## Stool metabolites of human infants at 6 versus 2.5 months of age (GC-TOF MS)

Stool from birth-cohort children was collected at home at 2.5 and 6 months of age and profiled by untargeted GC-TOF mass spectrometry. Solid foods are usually introduced between these two ages. Both groups pool children of either delivery mode and feeding status.

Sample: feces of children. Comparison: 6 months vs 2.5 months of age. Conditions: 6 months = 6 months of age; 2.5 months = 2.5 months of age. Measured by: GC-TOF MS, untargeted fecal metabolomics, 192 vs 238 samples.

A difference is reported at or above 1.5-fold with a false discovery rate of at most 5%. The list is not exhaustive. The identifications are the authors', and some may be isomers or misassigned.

Of 55 compounds compared, 7 were higher and 4 lower in “6 months” than in “2.5 months”.

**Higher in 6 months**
3,4-Dihydroxyhydrocinnamic acid  100×, q=1e-09
Pinitol  9×, q=0.0003
4-Hydroxyphenylacetic acid  7.2×, q=0.0003
3,4-Dihydroxyphenylacetic acid  7×, q=0.0007
Ribose  4.4×, q=0.0007
Ribonic acid  4.4×, q=0.04
Ribitol  2.2×, q=0.004

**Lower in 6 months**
Arachidonic acid  6.3×, q=2e-05
Succinic acid  4.8×, q=0.0003
Palmitoleic acid  4.2×, q=2e-05
Oleic acid  2.3×, q=0.04

The increases are largely plant-derived compounds and microbial breakdown products of dietary polyphenols: pinitol, 3,4-dihydroxyhydrocinnamic (dihydrocaffeic) acid, 3,4-dihydroxyphenylacetic acid and 4-hydroxyphenylacetic acid. This fits the start of solid feeding. The 2.5-month infants vary widely, probably partly with breastfeeding versus formula, so the change is not uniform across children.